**A0A287R3A1, Clathrin heavy chain in Hordeum vulgare**

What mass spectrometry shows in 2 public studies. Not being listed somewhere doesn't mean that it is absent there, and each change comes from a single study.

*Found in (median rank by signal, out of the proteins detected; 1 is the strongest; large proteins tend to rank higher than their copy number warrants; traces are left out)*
  root tip: rank 100 of 3900 (1 study)
  root: rank 180 of 1900 (1 study)
  shoot: rank 430 of 1800 (1 study)

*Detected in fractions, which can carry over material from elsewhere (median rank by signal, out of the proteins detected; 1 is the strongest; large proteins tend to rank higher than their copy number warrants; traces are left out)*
  root tip, chromosome-depleted fraction: rank 72 of 4200 (1 study)
  root tip, chromosomes: rank 100 of 3400 (1 study)

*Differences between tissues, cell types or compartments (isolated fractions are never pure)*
  Hordeum vulgare; shoot vs root, untreated: 2.1-fold lower (n=3)